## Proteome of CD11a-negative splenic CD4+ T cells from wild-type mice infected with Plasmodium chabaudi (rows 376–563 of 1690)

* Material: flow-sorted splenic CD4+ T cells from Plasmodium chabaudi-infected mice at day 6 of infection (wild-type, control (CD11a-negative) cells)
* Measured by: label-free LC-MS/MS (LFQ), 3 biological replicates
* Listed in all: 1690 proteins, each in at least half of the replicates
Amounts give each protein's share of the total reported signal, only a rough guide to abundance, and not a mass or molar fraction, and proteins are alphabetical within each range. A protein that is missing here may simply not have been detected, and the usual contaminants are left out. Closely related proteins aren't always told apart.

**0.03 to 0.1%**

| gene name | name |
| --- | --- |
| Anxa2 | Annexin A2 |
| Atox1 | Copper transport protein ATOX1 |
| Atp1a1 | Sodium/potassium-transporting ATPase subunit alpha-1 |
| Atp5f1c | ATP synthase F(1) complex subunit gamma, mitochondrial |
| Atp5po | ATP synthase peripheral stalk subunit OSCP, mitochondrial |
| B2m | Beta-2-microglobulin |
| Cand1 | Cullin-associated NEDD8-dissociated protein 1 |
| Canx | Calnexin |
| Chd4 | Chromodomain-helicase-DNA-binding protein 4 |
| Cmpk1 | UMP-CMP kinase |
| Cndp2 | Cytosolic non-specific dipeptidase |
| Cnp | 2',3'-cyclic-nucleotide 3'-phosphodiesterase |
| Csk | Tyrosine-protein kinase CSK |
| Csrp1 | Cysteine and glycine-rich protein 1 |
| Cycs | Cytochrome c, somatic |
| Ddx17 | Probable ATP-dependent RNA helicase DDX17 |
| Ddx3x/D1Pas1 | ATP-dependent RNA helicase DDX3X |
| Dek | Protein DEK |
| Dkc1 | H/ACA ribonucleoprotein complex subunit DKC1 |
| Dpy30 | Protein dpy-30 homolog |
| Dync1h1 | Cytoplasmic dynein 1 heavy chain 1 |
| Eif2s3x/Eif2s3y | Eukaryotic translation initiation factor 2 subunit 3, X-linked |
| Eprs1 | Bifunctional glutamate/proline--tRNA ligase |
| Esd | S-formylglutathione hydrolase |
| Evl | Ena/VASP-like protein |
| Fasn | Fatty acid synthase |
| Fmnl1 | Formin-like protein 1 |
| Gar1 | H/ACA ribonucleoprotein complex subunit 1 |
| Gmfg | Glia maturation factor gamma |
| Gnb1 | Guanine nucleotide-binding protein G(I)/G(S)/G(T) subunit beta-1 |
| Gpx1 | Glutathione peroxidase 1 |
| Grap2 | GRB2-related adaptor protein 2 |
| Idh3a | Isocitrate dehydrogenase [NAD] subunit alpha, mitochondrial |
| Ifit1 | Antiviral innate immune response effector IFIT1 |
| Impa1 | Inositol monophosphatase 1 |
| Irgm1 | Immunity-related GTPase family M protein 1 |
| Lmnb2 | Lamin-B2 |
| Mapre1 | Microtubule-associated protein RP/EB family member 1 |
| Matr3 | Matrin-3 |
| Myo1g | Unconventional myosin-Ig |
| Naca | Nascent polypeptide-associated complex subunit alpha |
| Nsfl1c | NSFL1 cofactor p47 |
| Nt5c | 5'(3')-deoxyribonucleotidase, cytosolic type |
| Nup210 | Nuclear pore membrane glycoprotein 210 |
| Ogdh | 2-oxoglutarate dehydrogenase complex component E1 |
| Pfkp | ATP-dependent 6-phosphofructokinase, platelet type |
| Phb2 | Prohibitin-2 |
| Pml | Protein PML |
| Ppp2ca | Serine/threonine-protein phosphatase 2A catalytic subunit alpha isoform |
| Prps1 | Ribose-phosphate pyrophosphokinase 1 |
| Psma3 | Proteasome subunit alpha type-3 |
| Psmb8 | Proteasome subunit beta type-8 |
| Ptbp3 | Polypyrimidine tract-binding protein 3 |
| Ptprcap | Protein tyrosine phosphatase receptor type C-associated protein |
| Raly | RNA-binding protein Raly |
| Ranbp1 | Ran-specific GTPase-activating protein |
| Rcc1 | Regulator of chromosome condensation |
| Rnf213 | E3 ubiquitin-protein ligase RNF213 |
| Rnh1 | Ribonuclease inhibitor |
| Rpl13a | Large ribosomal subunit protein uL13 |
| Rpl21 | Large ribosomal subunit protein eL21 |
| Rpl22 | Large ribosomal subunit protein eL22 |
| Rpl27 | Large ribosomal subunit protein eL27 |
| Rps10 | Small ribosomal subunit protein eS10 |
| Rps20 | Small ribosomal subunit protein uS10 |
| Rps5 | Small ribosomal subunit protein uS7 |
| Ruvbl1 | RuvB-like 1 |
| Septin9 | Septin-9 |
| Sf1 | Splicing factor 1 |
| Sf3a1 | Splicing factor 3A subunit 1 |
| Smarca5 | SWI/SNF-related matrix-associated actin-dependent regulator of chromatin subfamily A member 5 |
| Smc1a | Structural maintenance of chromosomes protein 1A |
| Smchd1 | Structural maintenance of chromosomes flexible hinge domain-containing protein 1 |
| Snd1 | Staphylococcal nuclease domain-containing protein 1 |
| Snrpd3 | Small nuclear ribonucleoprotein Sm D3 |
| Sp110 | Sp110 nuclear body protein |
| Srrm2 | Serine/arginine repetitive matrix protein 2 |
| Ssb | Lupus La protein homolog |
| Ssrp1 | FACT complex subunit SSRP1 |
| Stat3 | Signal transducer and activator of transcription 3 |
| Stk4 | Serine/threonine-protein kinase 4 |
| Suclg1 | Succinate--CoA ligase [ADP/GDP-forming] subunit alpha, mitochondrial |
| Supt16h | FACT complex subunit SPT16 |
| Supt5h | Transcription elongation factor SPT5 |
| Tap1 | Antigen peptide transporter 1 |
| Tcea1 | Transcription elongation factor A protein 1 |
| Thrap3 | Thyroid hormone receptor-associated protein 3 |
| Tpr | Nucleoprotein TPR |
| Tra2b | Transformer-2 protein homolog beta |
| Twf2 | Twinfilin-2 |
| U2af1 | Splicing factor U2AF 35 kDa subunit |
| Uba2 | SUMO-activating enzyme subunit 2 |
| Ube2d2/Ube2d3 | Ubiquitin-conjugating enzyme E2 D2 |
| Ube2l3 | Ubiquitin-conjugating enzyme E2 L3 |
| Vdac2 | Non-selective voltage-gated ion channel VDAC2 |
| Was | Actin nucleation-promoting factor WAS |
| Ybx1 | Y-box-binding protein 1 |

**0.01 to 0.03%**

| gene | name |
| --- | --- |
| Add1 | Alpha-adducin |
| Adk | Adenosine kinase |
| Adsl | Adenylosuccinate lyase |
| Aldh9a1 | 4-trimethylaminobutyraldehyde dehydrogenase |
| Anp32e | Acidic leucine-rich nuclear phosphoprotein 32 family member E |
| Api5 | Apoptosis inhibitor 5 |
| Arpc3 | Actin-related protein 2/3 complex subunit 3 |
| Atp5f1d | ATP synthase F(1) complex subunit delta, mitochondrial |
| Atp5pb | ATP synthase peripheral stalk subunit b, mitochondrial |
| Ccar2 | Cell cycle and apoptosis regulator protein 2 |
| Cd5 | T-cell surface glycoprotein CD5 |
| Cnbp | CCHC-type zinc finger nucleic acid binding protein |
| Copa | Coatomer subunit alpha |
| Copb2 | Coatomer subunit beta' |
| Coro1b | Coronin-1B |
| Cox6a1 | Cytochrome c oxidase subunit 6A1, mitochondrial |
| Cyc1 | Cytochrome c1, heme protein, mitochondrial |
| Dbi | Acyl-CoA-binding protein |
| Dcps | m7GpppX diphosphatase |
| Ddb1 | DNA damage-binding protein 1 |
| Ddx39a | ATP-dependent RNA helicase DDX39A |
| Dnaja2 | DnaJ homolog subfamily A member 2 |
| Dnajc9 | DnaJ homolog subfamily C member 9 |
| Dnm2 | Dynamin-2 |
| Dpp3 | Dipeptidyl peptidase 3 |
| Eif2s1 | Eukaryotic translation initiation factor 2 subunit 1 |
| Elmo1 | Engulfment and cell motility protein 1 |
| Etfb | Electron transfer flavoprotein subunit beta |
| Gart | Trifunctional purine biosynthetic protein adenosine-3 |
| Grb2 | Growth factor receptor-bound protein 2 |
| H2bu2/H2bc26/H2bc21 | H2B.U histone 2 |
| Hadhb | Trifunctional enzyme subunit beta, mitochondrial |
| Hint1 | Adenosine 5'-monophosphoramidase HINT1 |
| Hnrnpul1 | Heterogeneous nuclear ribonucleoprotein U-like protein 1 |
| Hprt1 | Hypoxanthine-guanine phosphoribosyltransferase |
| Hsph1 | Heat shock protein 105 kDa |
| Itgal | Integrin alpha-L |
| Kars1 | Lysine--tRNA ligase |
| Khdrbs1 | KH domain-containing, RNA-binding, signal transduction-associated protein 1 |
| Lck | Proto-oncogene tyrosine-protein kinase LCK |
| Limd2 | LIM domain-containing protein 2 |
| Lrrfip1 | Leucine-rich repeat flightless-interacting protein 1 |
| Luc7l2 | Putative RNA-binding protein Luc7-like 2 |
| Magohb/Magoh | Protein mago nashi homolog 2 |
| Mcm3 | DNA replication licensing factor MCM3 |
| Mcm6 | DNA replication licensing factor MCM6 |
| Mta2 | Metastasis-associated protein MTA2 |
| Mtap | S-methyl-5'-thioadenosine phosphorylase |
| Mthfd1l | Monofunctional C1-tetrahydrofolate synthase, mitochondrial |
| Mtpn | Myotrophin |
| Ndufa4 | Cytochrome c oxidase subunit NDUFA4 |
| Nudt21 | Cleavage and polyadenylation specificity factor subunit 5 |
| Pdhb | Pyruvate dehydrogenase E1 component subunit beta, mitochondrial |
| Pdia6 | Protein disulfide-isomerase A6 |
| Prdx3 | Thioredoxin-dependent peroxide reductase, mitochondrial |
| Psip1 | PC4 and SFRS1-interacting protein |
| Psmb2 | Proteasome subunit beta type-2 |
| Psmd2 | 26S proteasome non-ATPase regulatory subunit 2 |
| Rab7a | Ras-related protein Rab-7a |
| Raver1 | Ribonucleoprotein PTB-binding 1 |
| Rgs10 | Regulator of G-protein signaling 10 |
| Rpl24 | Large ribosomal subunit protein eL24 |
| Rpl28 | Large ribosomal subunit protein eL28 |
| Rpl31 | Large ribosomal subunit protein eL31 |
| Rpl35 | Large ribosomal subunit protein uL29 |
| Rpn1 | Dolichyl-diphosphooligosaccharide--protein glycosyltransferase subunit 1 |
| Rprd1b | Regulation of nuclear pre-mRNA domain-containing protein 1B |
| Rps17 | Small ribosomal subunit protein eS17 |
| Rps25 | Small ribosomal subunit protein eS25 |
| Rps26 | Small ribosomal subunit protein eS26 |
| Rps27 | Small ribosomal subunit protein eS27 |
| Sars1 | Serine--tRNA ligase, cytoplasmic |
| Sf3a3 | Splicing factor 3A subunit 3 |
| Snrnp70 | U1 small nuclear ribonucleoprotein 70 kDa |
| Snrpd2 | Small nuclear ribonucleoprotein Sm D2 |
| Spn | Leukosialin |
| Srsf2 | Serine/arginine-rich splicing factor 2 |
| Srsf4 | Serine/arginine-rich splicing factor 4 |
| Stat5b | Signal transducer and activator of transcription 5B |
| Tes | Testin |
| Tnpo1 | Transportin-1 |
| Top1 | DNA topoisomerase 1 |
| Top2b | DNA topoisomerase 2-beta |
| Tuba4a | Tubulin alpha-4A chain |
| Txnl1 | Thioredoxin-like protein 1 |
| Ubtf | Nucleolar transcription factor 1 |
| Usp5 | Ubiquitin carboxyl-terminal hydrolase 5 |
| Vdac1 | Non-selective voltage-gated ion channel VDAC1 |
| Wars1 | Tryptophan--tRNA ligase, cytoplasmic |
| Xpo1 | Exportin-1 |
| Ywhag | 14-3-3 protein gamma |